== Sus scrofa CLIC N-terminal domain-containing protein (A0A8D1XVV4) ==

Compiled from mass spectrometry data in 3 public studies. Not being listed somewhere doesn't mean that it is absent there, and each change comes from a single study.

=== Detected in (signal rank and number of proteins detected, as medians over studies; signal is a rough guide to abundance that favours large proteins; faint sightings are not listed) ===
vocal fold; no. 430 of 1600 (1 study)
heart; no. 490 of 1400 (1 study)
small intestine submucosa; no. 560 of 1300 (1 study)

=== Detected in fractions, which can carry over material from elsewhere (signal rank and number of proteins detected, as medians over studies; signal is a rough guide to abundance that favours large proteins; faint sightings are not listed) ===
oviductal fluid, extracellular vesicles; no. 43 of 180 (1 study)